**Cfap44 (Cilia- and flagella-associated protein 44), Mus musculus**

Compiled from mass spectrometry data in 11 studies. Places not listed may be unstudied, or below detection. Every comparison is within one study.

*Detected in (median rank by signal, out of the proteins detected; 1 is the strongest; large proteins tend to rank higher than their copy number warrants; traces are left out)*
intestinal crypt (Paneth cell-enriched); #130 of 1000 (1 study)
sperm; #830 of 4600 (2 studies, 780 to 870)
intestinal smooth muscle; #390 of 960 (1 study)
intestinal villus; #550 of 1000 (1 study)
cytotoxic T cells; #3500 of 6800 (2 studies, 3300 to 3700)
testis; #3200 of 5100 (2 studies, 960 to 5500)
embryonic cerebral cortex; #3500 of 5300 (1 study)
round spermatids; #4100 of 7000 (1 study)
spermatocytes; #4300 of 7000 (1 study)
cerebral cortex; #4100 of 6300 (1 study)

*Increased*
epiblast-like cells (48 h differentiation) vs naive embryonic stem cells, both wild type — epiblast-like cells differentiated for 48 h from mouse J1 embryonic stem cells vs naive mouse J1 embryonic stem cells cultured in 2i/LIF — 2.5-fold (n=3)
early diplotene vs late pachytene spermatocytes — sorted male germ cells from mouse testis — 2.4-fold (n=3)

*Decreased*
round spermatids vs late diplotene spermatocytes — sorted male germ cells from mouse testis — 3-fold (n=3)